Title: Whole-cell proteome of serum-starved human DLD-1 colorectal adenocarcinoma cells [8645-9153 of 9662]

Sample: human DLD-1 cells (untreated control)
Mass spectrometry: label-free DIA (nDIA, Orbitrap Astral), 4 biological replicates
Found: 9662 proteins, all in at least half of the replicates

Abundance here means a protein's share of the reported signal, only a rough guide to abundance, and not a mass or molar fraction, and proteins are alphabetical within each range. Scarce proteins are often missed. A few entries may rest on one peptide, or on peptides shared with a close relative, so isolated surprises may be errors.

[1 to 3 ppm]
Gene,Name
ABCA7,Phospholipid-transporting ATPase ABCA7
ABHD15,Protein ABHD15
ABHD18,Protein ABHD18
ABHD3,Phospholipase ABHD3
ACACB,Acetyl-CoA carboxylase 2
ACAP3,"Arf-GAP with coiled-coil, ANK repeat and PH domain-containing protein 3"
ACSM3,"Acyl-coenzyme A synthetase ACSM3, mitochondrial"
ADAT2,tRNA-specific adenosine deaminase 2
ADGRA3,Adhesion G protein-coupled receptor A3
ADSS1,Adenylosuccinate synthetase isozyme 1
AKAP7,A-kinase anchor protein 7 isoform gamma
AMN1,Protein AMN1 homolog
ANGEL1,Protein angel homolog 1
ANKEF1,Ankyrin repeat and EF-hand domain-containing protein 1
ANKIB1,Ankyrin repeat and IBR domain-containing protein 1
ANKRD13C,Ankyrin repeat domain-containing protein 13C
ANKRD2,Ankyrin repeat domain-containing protein 2
ANKS6,Ankyrin repeat and SAM domain-containing protein 6
ARFGEF3,Brefeldin A-inhibited guanine nucleotide-exchange protein 3
ARHGAP39,Rho GTPase-activating protein 39
ARHGAP44,Rho GTPase-activating protein 44
ARL13B,ADP-ribosylation factor-like protein 13B
ARSK,Arylsulfatase K
ATF4,Cyclic AMP-dependent transcription factor ATF-4
ATXN7L2,Ataxin-7-like protein 2
AXIN1,Axin-1
B3GALT5,"Beta-1,3-galactosyltransferase 5"
B9D1,B9 domain-containing protein 1
BAHD1,Bromo adjacent homology domain-containing 1 protein
BCL3,B-cell lymphoma 3 protein
BCL6,B-cell lymphoma 6 protein
BDKRB2,B2 bradykinin receptor
BICDL2,BICD family-like cargo adapter 2
BMP1,Bone morphogenetic protein 1
BNIP3L,BCL2/adenovirus E1B 19 kDa protein-interacting protein 3-like
BTBD8,BTB/POZ domain-containing protein 8
BTG3,Protein BTG3
C15orf39,Uncharacterized protein C15orf39
C1orf216,UPF0500 protein C1orf216
C1orf74,UPF0739 protein C1orf74
C1QTNF3,Complement C1q tumor necrosis factor-related protein 3
C2orf42,Uncharacterized protein C2orf42
C2orf68,UPF0561 protein C2orf68
C3orf33,Protein C3orf33
C9orf152,Uncharacterized protein C9orf152
CACHD1,VWFA and cache domain-containing protein 1
CADM4,Cell adhesion molecule 4
CAMK2A,Calcium/calmodulin-dependent protein kinase type II subunit alpha
CAPRIN2,Caprin-2
CASD1,N-acetylneuraminate (7)9-O-acetyltransferase
CBARP,Voltage-dependent calcium channel beta subunit-associated regulatory protein
CBFA2T2,Protein CBFA2T2
CCDC14,Coiled-coil domain-containing protein 14
CCDC180,Coiled-coil domain-containing protein 180
CCDC82,Coiled-coil domain-containing protein 82
CCDC9B,Coiled-coil domain-containing protein 9B
CCNE2,G1/S-specific cyclin-E2
CD164,Sialomucin core protein 24
CDPF1,Cysteine-rich DPF motif domain-containing protein 1
CEBPA,CCAAT/enhancer-binding protein alpha
CENPP,Centromere protein P
CEP63,Centrosomal protein of 63 kDa
CEP89,Centrosomal protein of 89 kDa
CFAP418,Cilia- and flagella-associated protein 418
CHIC2,Cysteine-rich hydrophobic domain-containing protein 2
CHKB,Choline/ethanolamine kinase
CILK1,Serine/threonine-protein kinase ICK
CNKSR3,Connector enhancer of kinase suppressor of ras 3
CNST,Consortin
COA8,Cytochrome c oxidase assembly factor 8
COCH,Cochlin
COP1,E3 ubiquitin-protein ligase COP1
COQ4,"Ubiquinone biosynthesis protein COQ4 homolog, mitochondrial"
CR2,Complement receptor type 2
CREM,cAMP-responsive element modulator
CTDSP2,Carboxy-terminal domain RNA polymerase II polypeptide A small phosphatase 2
DCAF15,DDB1- and CUL4-associated factor 15
DCLRE1C,Protein artemis
DEAF1,Deformed epidermal autoregulatory factor 1 homolog
DENND5A,DENN domain-containing protein 5A
DGCR6,Protein DGCR6
DGCR6L,Protein DGCR6L
DIPK1A,Divergent protein kinase domain 1A
DISC1,Disrupted in schizophrenia 1 protein
DLC1,Rho GTPase-activating protein 7
DMTN,Dematin
DMWD,Dystrophia myotonica WD repeat-containing protein
DNAH10,Dynein axonemal heavy chain 10
DNAJB9,DnaJ homolog subfamily B member 9
DNMT3B,DNA (cytosine-5)-methyltransferase 3B
DPH3,Diphthamide biosynthesis protein 3
DSC3,Desmocollin-3
DUSP5,Dual specificity protein phosphatase 5
E2F2,Transcription factor E2F2
E2F8,Transcription factor E2F8
EEF2KMT,Protein-lysine N-methyltransferase EEF2KMT
EGR1,Early growth response protein 1
EIF4E3,Eukaryotic translation initiation factor 4E type 3
ELOF1,Transcription elongation factor 1 homolog
ELOVL6,Very long chain fatty acid elongase 6
ENDOV,Endonuclease V
ENOX2,Ecto-NOX disulfide-thiol exchanger 2
ENPP5,Ectonucleotide pyrophosphatase/phosphodiesterase family member 5
ENTPD2,Ectonucleoside triphosphate diphosphohydrolase 2
ENTPD4,Ectonucleoside triphosphate diphosphohydrolase 4
EOLA1,Protein EOLA1
EPHA4,Ephrin type-A receptor 4
EPOP,Elongin BC and Polycomb repressive complex 2-associated protein
ETAA1,Ewing's tumor-associated antigen 1
ETV3,ETS translocation variant 3
F8,Coagulation factor VIII
FAAP24,Fanconi anemia core complex-associated protein 24
FAHD2B,"Oxaloacetate tautomerase FAHD2B, mitochondrial"
FAM110A,Protein FAM110A
FAM161A,Protein FAM161A
FAM174A,Membrane protein FAM174A
FAM221A,Protein FAM221A
FAM53C,Protein FAM53C
FAM76A,Protein FAM76A
FANCF,Fanconi anemia group F protein
FANCM,Fanconi anemia group M protein
FBXL14,F-box/LRR-repeat protein 14
FBXL2,F-box/LRR-repeat protein 2
FBXW4,F-box/WD repeat-containing protein 4
FDX2,"Ferredoxin-2, mitochondrial"
FGD6,"FYVE, RhoGEF and PH domain-containing protein 6"
FGFRL1,Fibroblast growth factor receptor-like 1
FLVCR2,Choline/ethanolamine transporter FLVCR2
FNIP1,Folliculin-interacting protein 1
FOXM1,Forkhead box protein M1
FOXO3B,Forkhead box protein O3B
FRMD3,FERM domain-containing protein 3
FRS2,Fibroblast growth factor receptor substrate 2
FRS3,Fibroblast growth factor receptor substrate 3
FUNDC1,FUN14 domain-containing protein 1
FURIN,Furin
FUT1,"Galactoside alpha-(1,2)-fucosyltransferase 1"
FUT4,"Alpha-(1,3)-fucosyltransferase 4"
GAB2,GRB2-associated-binding protein 2
GANC,Neutral alpha-glucosidase C
GAREM1,GRB2-associated and regulator of MAPK protein 1
GCNT1,"Beta-1,3-galactosyl-O-glycosyl-glycoprotein beta-1,6-N-acetylglucosaminyltransferase"
GDPD5,Glycerophosphodiester phosphodiesterase domain-containing protein 5
GEM,GTP-binding protein GEM
GGACT,Gamma-glutamylaminecyclotransferase
GINM1,Glycoprotein integral membrane protein 1
GK5,Glycerol kinase 5
GKAP1,G kinase-anchoring protein 1
GLMP,Glycosylated lysosomal membrane protein
GNB5,Guanine nucleotide-binding protein subunit beta-5
GNG2,Guanine nucleotide-binding protein G(I)/G(S)/G(O) subunit gamma-2
GNPTAB,N-acetylglucosamine-1-phosphotransferase subunits alpha/beta
GOLT1A,Vesicle transport protein GOT1A
GPANK1,G patch domain and ankyrin repeat-containing protein 1
GPR137,Integral membrane protein GPR137
GPRIN2,G protein-regulated inducer of neurite outgrowth 2
GRTP1,Growth hormone-regulated TBC protein 1
GSTT2B,Glutathione S-transferase theta-2B
GXYLT2,Glucoside xylosyltransferase 2
HAPSTR1,HUWE1-associated protein modifying stress responses 1
HBP1,HMG box-containing protein 1
HECA,Headcase protein homolog
HERC6,Probable E3 ubiquitin-protein ligase HERC6
HERPUD2,Homocysteine-responsive endoplasmic reticulum-resident ubiquitin-like domain member 2 protein
HMBOX1,Homeobox-containing protein 1
HMGXB3,HMG domain-containing protein 3
HNF1B,Hepatocyte nuclear factor 1-beta
HOMEZ,Homeobox and leucine zipper protein Homez
HOXA10,Homeobox protein Hox-A10
HRH1,Histamine H1 receptor
HSH2D,Hematopoietic SH2 domain-containing protein
IER5,Immediate early response gene 5 protein
IFIT2,Interferon-induced protein with tetratricopeptide repeats 2
IFT70B,Intraflagellar transport protein 70B
IKBKE,Inhibitor of nuclear factor kappa-B kinase subunit epsilon
ILDR2,Immunoglobulin-like domain-containing receptor 2
ING1,Inhibitor of growth protein 1
IP6K2,Inositol hexakisphosphate kinase 2
IPPK,Inositol-pentakisphosphate 2-kinase
IQCC,IQ domain-containing protein C
IRF9,Interferon regulatory factor 9
ITPKA,Inositol-trisphosphate 3-kinase A
JAG1,Protein jagged-1
JAG2,Protein jagged-2
JOSD2,Josephin-2
KATNIP,Katanin-interacting protein
KBTBD8,Kelch repeat and BTB domain-containing protein 8
KCTD17,BTB/POZ domain-containing protein KCTD17
KCTD20,BTB/POZ domain-containing protein KCTD20
KDM8,Bifunctional peptidase and arginyl-hydroxylase JMJD5
KIAA0040,Uncharacterized protein KIAA0040
KIAA0232,Uncharacterized protein KIAA0232
KIAA0753,Protein moonraker
KIZ,Centrosomal protein kizuna
KLF10,Krueppel-like factor 10
KLF12,Krueppel-like factor 12
KLHL15,Kelch-like protein 15
KLHL24,Kelch-like protein 24
KMT5A,N-lysine methyltransferase KMT5A
KRT23,"Keratin, type I cytoskeletal 23"
KRT3,"Keratin, type II cytoskeletal 3"
LAMA4,Laminin subunit alpha-4
LARGE1,Xylosyl- and glucuronyltransferase LARGE1
LCA5,Lebercilin
LIN37,Protein lin-37 homolog
LINS1,Protein Lines homolog 1
LIPT1,"Lipoyl amidotransferase LIPT1, mitochondrial"
LMF1,Lipase maturation factor 1
LMO4,LIM domain transcription factor LMO4
LPAR1,Lysophosphatidic acid receptor 1
LRIG2,Leucine-rich repeats and immunoglobulin-like domains protein 2
LRIG3,Leucine-rich repeats and immunoglobulin-like domains protein 3
LRP12,Low-density lipoprotein receptor-related protein 12
LRRC45,Leucine-rich repeat-containing protein 45
LRRC75A,Leucine-rich repeat-containing protein 75A
LSM11,U7 snRNA-associated Sm-like protein LSm11
LYSET,Lysosomal enzyme trafficking factor
LYST,Lysosomal-trafficking regulator
LZTS2,Leucine zipper putative tumor suppressor 2
MAFK,Transcription factor MafK
MALL,MAL-like protein
MAP3K9,Mitogen-activated protein kinase kinase kinase 9
MARCHF7,E3 ubiquitin-protein ligase MARCHF7
MAST1,Microtubule-associated serine/threonine-protein kinase 1
MBNL3,Muscleblind-like protein 3
MBOAT1,Membrane-bound glycerophospholipid O-acyltransferase 1
MCF2L,Guanine nucleotide exchange factor DBS
MCOLN2,Mucolipin-2
MCRIP2,MAPK regulated corepressor interacting protein 2
MDM1,Nuclear protein MDM1
MDM4,Protein Mdm4
METTL25B,Methyltransferase-like protein 25B
METTL6,tRNA N(3)-cytidine methyltransferase METTL6
MFSD11,UNC93-like protein MFSD11
MFSD14B,Hippocampus abundant transcript-like protein 1
MFSD3,Major facilitator superfamily domain-containing protein 3
MIER2,Mesoderm induction early response protein 2
MKNK2,MAP kinase-interacting serine/threonine-protein kinase 2
MKRN1,E3 ubiquitin-protein ligase makorin-1
MLF1,Myeloid leukemia factor 1
MRNIP,MRN complex-interacting protein
MROH6,Maestro heat-like repeat-containing protein family member 6
MSANTD3,Myb/SANT-like DNA-binding domain-containing protein 3
MTF1,Metal regulatory transcription factor 1
MTRF1L,"Peptide chain release factor 1-like, mitochondrial"
MTSS2,Protein MTSS 2
MYBL2,Myb-related protein B
MYC,Myc proto-oncogene protein
MYCN,N-myc proto-oncogene protein
MYNN,Myoneurin
NANOS1,Nanos homolog 1
NBDY,Negative regulator of P-body association
NBEA,Neurobeachin
NDP,Norrin
NECTIN1,Nectin-1
NEK2,Serine/threonine-protein kinase Nek2
NFE2L2,Nuclear factor erythroid 2-related factor 2
NFKBIL1,NF-kappa-B inhibitor-like protein 1
NPNT,Nephronectin
NPRL2,GATOR1 complex protein NPRL2
NR1D1,Nuclear receptor subfamily 1 group D member 1
NR2F1,COUP transcription factor 1
NRGN,Neurogranin
NT5C1A,Cytosolic 5'-nucleotidase 1A
NUDT7,Peroxisomal coenzyme A diphosphatase NUDT7
NYAP2,Neuronal tyrosine-phosphorylated phosphoinositide-3-kinase adapter 2
PALM3,Paralemmin-3
PBX1,Pre-B-cell leukemia transcription factor 1
PCBP4,Poly(rC)-binding protein 4
PCSK6,Proprotein convertase subtilisin/kexin type 6
PDE8B,"High affinity cAMP-specific and IBMX-insensitive 3',5'-cyclic phosphodiesterase 8B"
PDIK1L,Serine/threonine-protein kinase PDIK1L
PECR,Peroxisomal trans-2-enoyl-CoA reductase
PELI1,E3 ubiquitin-protein ligase pellino homolog 1
PEMT,Phosphatidylethanolamine N-methyltransferase
PEX11G,Peroxisomal membrane protein 11C
PGAP1,GPI inositol-deacylase
PHETA1,Sesquipedalian-1
PIM1,Serine/threonine-protein kinase pim-1
PLAUR,Urokinase plasminogen activator surface receptor
PLEKHA4,Pleckstrin homology domain-containing family A member 4
PLEKHA8,Pleckstrin homology domain-containing family A member 8
PLEKHF1,Pleckstrin homology domain-containing family F member 1
PLEKHG1,Pleckstrin homology domain-containing family G member 1
PLXNA2,Plexin-A2
PLXNA4,Plexin-A4
PLXNB1,Plexin-B1
PMS2CL,Protein PMS2CL
POC1B,POC1 centriolar protein homolog B
PODXL2,Podocalyxin-like protein 2
PPARD,Peroxisome proliferator-activated receptor delta
PPDPF,Pancreatic progenitor cell differentiation and proliferation factor
PPP1R15B,Protein phosphatase 1 regulatory subunit 15B
PPP1R16A,Protein phosphatase 1 regulatory subunit 16A
PPTC7,Protein phosphatase PTC7 homolog
PSENEN,Gamma-secretase subunit PEN-2
PTOV1,Prostate tumor-overexpressed gene 1 protein
PTPN18,Tyrosine-protein phosphatase non-receptor type 18
PWWP3A,PWWP domain-containing DNA repair factor 3A
R3HDM2,R3H domain-containing protein 2
R3HDM4,R3H domain-containing protein 4
RAB40B,Ras-related protein Rab-40B
RAPGEF5,Rap guanine nucleotide exchange factor 5
RAPGEFL1,Rap guanine nucleotide exchange factor-like 1
RBAK,RB-associated KRAB zinc finger protein
RC3H2,Roquin-2
RELT,Tumor necrosis factor receptor superfamily member 19L
RESF1,Retroelement silencing factor 1
REXO1,RNA exonuclease 1 homolog
RFX7,DNA-binding protein RFX7
RGS12,Regulator of G-protein signaling 12
RITA1,RBPJ-interacting and tubulin-associated protein 1
RNF10,E3 ubiquitin-protein ligase RNF10
RNF11,RING finger protein 11
RNF115,E3 ubiquitin-protein ligase RNF115
RNF216,E3 ubiquitin-protein ligase RNF216
RNF6,E3 ubiquitin-protein ligase RNF6
RNPEPL1,Aminopeptidase RNPEPL1
RORA,Nuclear receptor ROR-alpha
RPAIN,RPA-interacting protein
RPGR,X-linked retinitis pigmentosa GTPase regulator
RPUSD1,RNA pseudouridylate synthase domain-containing protein 1
RTL10,Protein Bop
RUBCN,Run domain Beclin-1-interacting and cysteine-rich domain-containing protein
S100PBP,S100P-binding protein
SAMD12,Sterile alpha motif domain-containing protein 12
SAMD8,Sphingomyelin synthase-related protein 1
SCAND1,SCAN domain-containing protein 1
SCNN1A,Epithelial sodium channel subunit alpha
SDHAF3,"Succinate dehydrogenase assembly factor 3, mitochondrial"
SECTM1,Secreted and transmembrane protein 1
SEMA3C,Semaphorin-3C
SEMA4D,Semaphorin-4D
SEMA6D,Semaphorin-6D
SENP2,Sentrin-specific protease 2
SENP5,Sentrin-specific protease 5
SESTD1,SEC14 domain and spectrin repeat-containing protein 1
SGK3,Serine/threonine-protein kinase Sgk3
SGSM3,Small G protein signaling modulator 3
SH3BP5L,SH3 domain-binding protein 5-like
SHISA4,Protein shisa-4
SIAH2,E3 ubiquitin-protein ligase SIAH2
SIX4,Homeobox protein SIX4
SKAP1,Src kinase-associated phosphoprotein 1
SKIL,Ski-like protein
SLC16A10,Monocarboxylate transporter 10
SLC16A13,Monocarboxylate transporter 13
SLC23A2,Solute carrier family 23 member 2
SLC25A14,Brain mitochondrial carrier protein 1
SLC25A28,Mitoferrin-2
SLC29A2,Equilibrative nucleoside transporter 2
SLC29A3,Equilibrative nucleoside transporter 3
SLC30A10,Calcium/manganese antiporter SLC30A10
SLC35A1,CMP-sialic acid transporter
SLC36A1,Proton-coupled amino acid transporter 1
SLC44A4,Choline transporter-like protein 4
SLC46A1,Proton-coupled folate transporter
SLC9A2,Sodium/hydrogen exchanger 2
SLC9A8,Sodium/hydrogen exchanger 8
SLX4IP,Protein SLX4IP
SMC1B,Structural maintenance of chromosomes protein 1B
SMIM10L1,Small integral membrane protein 10-like protein 1
SNAPC5,snRNA-activating protein complex subunit 5
SOX13,Transcription factor SOX-13
SOX4,Transcription factor SOX-4
SP4,Transcription factor Sp4
SPATA2,Spermatogenesis-associated protein 2
SPIDR,DNA repair-scaffolding protein
SPRTN,DNA-dependent metalloprotease SPRTN
SPRY1,Protein sprouty homolog 1
SPRY2,Protein sprouty homolog 2
SRD5A3,Polyprenal reductase
SREK1IP1,Protein SREK1IP1
SRRD,SRR1-like protein
SSBP4,Single-stranded DNA-binding protein 4
STARD3,StAR-related lipid transfer protein 3
STK16,Serine/threonine-protein kinase 16
STX2,Syntaxin-2
SULT1C2,Sulfotransferase 1C2
SYNPO,Synaptopodin
SYT12,Synaptotagmin-12
SYTL1,Synaptotagmin-like protein 1
TAF11,Transcription initiation factor TFIID subunit 11
TAF13,Transcription initiation factor TFIID subunit 13
TAFAZZIN,Tafazzin
TANC2,Protein TANC2
TBC1D30,TBC1 domain family member 30
TBC1D31,TBC1 domain family member 31
TC2N,Tandem C2 domains nuclear protein
TCAF2,TRPM8 channel-associated factor 2
TCF19,Transcription factor 19
TCF4,Transcription factor 4
TCN2,Transcobalamin-2
TEF,Thyrotroph embryonic factor
TEPSIN,AP-4 complex accessory subunit Tepsin
TET2,Methylcytosine dioxygenase TET2
TGFBR2,TGF-beta receptor type-2
THAP3,THAP domain-containing protein 3
TICAM1,TIR domain-containing adapter molecule 1
TM4SF1,Transmembrane 4 L6 family member 1
TMCC2,Transmembrane and coiled-coil domains protein 2
TMCC3,Transmembrane and coiled-coil domain protein 3
TMEM120B,Transmembrane protein 120B
TMEM127,Transmembrane protein 127
TMEM129,E3 ubiquitin-protein ligase TM129
TMEM18,Transmembrane protein 18
TMEM208,Transmembrane protein 208
TMEM219,Insulin-like growth factor-binding protein 3 receptor
TMEM242,Transmembrane protein 242
TMEM254,Transmembrane protein 254
TMEM39A,Transmembrane protein 39A
TMEM53,Transmembrane protein 53
TMEM9B,Transmembrane protein 9B
TNFAIP1,BTB/POZ domain-containing adapter for CUL3-mediated RhoA degradation protein 2
TNFAIP8L1,Tumor necrosis factor alpha-induced protein 8-like protein 1
TNIP2,TNFAIP3-interacting protein 2
TP73,Tumor protein p73
TRAIP,E3 ubiquitin-protein ligase TRAIP
TRAK2,Trafficking kinesin-binding protein 2
TRAPPC14,Trafficking protein particle complex subunit 14
TRIM23,E3 ubiquitin-protein ligase TRIM23
TRIM34,E3 ubiquitin-protein ligase TRIM34
TRIM39,E3 ubiquitin-protein ligase TRIM39
TRIM58,E3 ubiquitin-protein ligase TRIM58
TRMT44,Probable tRNA (uracil-O(2)-)-methyltransferase
TRPM2,Transient receptor potential cation channel subfamily M member 2
TSPAN5,Tetraspanin-5
TTC8,Tetratricopeptide repeat protein 8
TTYH3,Protein tweety homolog 3
TUBD1,Tubulin delta chain
TYRO3,Tyrosine-protein kinase receptor TYRO3
UBL3,Ubiquitin-like protein 3
UBOX5,RING finger protein 37
USP31,Ubiquitin carboxyl-terminal hydrolase 31
USP45,Ubiquitin carboxyl-terminal hydrolase 45
VWDE,von Willebrand factor D and EGF domain-containing protein
WSB1,WD repeat and SOCS box-containing protein 1
YDJC,Carbohydrate deacetylase
ZBED4,Zinc finger BED domain-containing protein 4
ZBTB24,Zinc finger and BTB domain-containing protein 24
ZBTB4,Zinc finger and BTB domain-containing protein 4
ZBTB41,Zinc finger and BTB domain-containing protein 41
ZBTB44,Zinc finger and BTB domain-containing protein 44
ZC3H10,Zinc finger CCCH domain-containing protein 10
ZC3H11B,Zinc finger CCCH domain-containing protein 11B
ZC3H3,Zinc finger CCCH domain-containing protein 3
ZCCHC14,Zinc finger CCHC domain-containing protein 14
ZCCHC2,Zinc finger CCHC domain-containing protein 2
ZDHHC14,Palmitoyltransferase ZDHHC14
ZFAND5,AN1-type zinc finger protein 5
ZFP1,Zinc finger protein 1 homolog
ZFP62,Zinc finger protein 62 homolog
ZFP64,Zinc finger protein 64
ZFX,Zinc finger X-chromosomal protein
ZGRF1,5'-3' DNA helicase ZGRF1
ZMYM6,Zinc finger MYM-type protein 6
ZNF184,Zinc finger protein 184
ZNF189,Zinc finger protein 189
ZNF195,Zinc finger protein 195
ZNF227,Zinc finger protein 227
ZNF250,Zinc finger protein 250
ZNF264,Zinc finger protein 264
ZNF268,Zinc finger protein 268
ZNF273,Zinc finger protein 273
ZNF28,Zinc finger protein 28
ZNF280B,Zinc finger protein 280B
ZNF287,Zinc finger protein 287
ZNF350,Zinc finger protein 350
ZNF354B,Zinc finger protein 354B
ZNF391,Zinc finger protein 391
ZNF410,Zinc finger protein 410
ZNF420,Zinc finger protein 420
ZNF440,Zinc finger protein 440
ZNF444,Zinc finger protein 444
ZNF445,Zinc finger protein 445
ZNF446,Zinc finger protein 446
ZNF460,Zinc finger protein 460
ZNF516,Zinc finger protein 516
ZNF518A,Zinc finger protein 518A
ZNF518B,Zinc finger protein 518B
ZNF544,Zinc finger protein 544
ZNF561,Zinc finger protein 561
ZNF568,Zinc finger protein 568
ZNF581,Zinc finger protein 581
ZNF589,Zinc finger protein 589
ZNF611,Zinc finger protein 611
ZNF623,Zinc finger protein 623
ZNF627,Zinc finger protein 627
ZNF639,Zinc finger protein 639
ZNF653,Zinc finger protein 653
ZNF670,Zinc finger protein 670
ZNF672,Zinc finger protein 672
ZNF688,Zinc finger protein 688
ZNF691,Zinc finger protein 691
ZNF696,Zinc finger protein 696
ZNF71,Endothelial zinc finger protein induced by tumor necrosis factor alpha
ZNF777,Zinc finger protein 777
ZNF780A,Zinc finger protein 780A
ZNF814,Zinc finger protein 814
ZNF823,Zinc finger protein 823
ZNF845,Zinc finger protein 845
ZNF865,Zinc finger protein 865
ZNF91,Zinc finger protein 91
ZNG1B,Zinc-regulated GTPase metalloprotein activator 1B
ZRANB3,DNA annealing helicase and endonuclease ZRANB3
ZSCAN25,Zinc finger and SCAN domain-containing protein 25
ZSCAN29,Zinc finger and SCAN domain-containing protein 29
ZSWIM1,Zinc finger SWIM domain-containing protein 1
ZXDC,Zinc finger protein ZXDC